Fecal bile acids of germ-free versus conventionally raised Swiss Webster mice

Feces from germ-free Swiss Webster mice were compared with feces from conventionally raised mice, both given plain water. Bile acids were measured by targeted LC-MS/MS. The liver secretes bile acids mostly as taurine conjugates. Gut bacteria normally remove the taurine and convert primary bile acids into secondary ones.

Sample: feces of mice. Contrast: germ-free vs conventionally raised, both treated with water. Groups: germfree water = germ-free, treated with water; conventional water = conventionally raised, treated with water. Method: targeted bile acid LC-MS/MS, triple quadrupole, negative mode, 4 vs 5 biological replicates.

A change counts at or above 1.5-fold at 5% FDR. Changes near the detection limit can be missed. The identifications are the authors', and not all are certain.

Of 17 compounds compared, none was higher and 6 lower in “germfree water” than in “conventional water”.

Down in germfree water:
- Deoxycholic acid — 3800×
- Omega-muricholic acid — 660×
- beta-Muricholic acid — 64×
- Chenodeoxycholic acid — 60×
- Lithocholic acid — 27×
- alpha-Muricholic acid — 18×

The bile acids found lower in germ-free feces are unconjugated, and the largest drops are in deoxycholic and omega-muricholic acids, which, like lithocholic acid, are made only by bacterial metabolism. Free primary acids, including beta-muricholic, chenodeoxycholic and alpha-muricholic acid, also fall. Without microbes their taurine conjugates are not cleaved.